**At5g43745 Putative ion channel POLLUX-like 2 in Arabidopsis thaliana**

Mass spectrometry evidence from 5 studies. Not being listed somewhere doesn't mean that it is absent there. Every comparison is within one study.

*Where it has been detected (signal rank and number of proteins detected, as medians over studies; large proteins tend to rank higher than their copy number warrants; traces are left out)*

- whole plant | rank 1700 of 8400 (2 studies, 700 to 2600)
- seedling | rank 3300 of 5800 (1 study)
- shoot | rank 3200 of 5300 (2 studies, 2100 to 4200)

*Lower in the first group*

- Arabidopsis thaliana plants; nitrogen starvation vs control with nitrogen, in atg5 knockout: 3.6x (n=4)
- Arabidopsis thaliana plants; nitrogen starvation vs control with nitrogen, in atg7 knockout: 3.8x (n=4)
- Arabidopsis thaliana plants; nitrogen starvation vs control with nitrogen, in atg8 nine-gene mutant: 3x (n=4)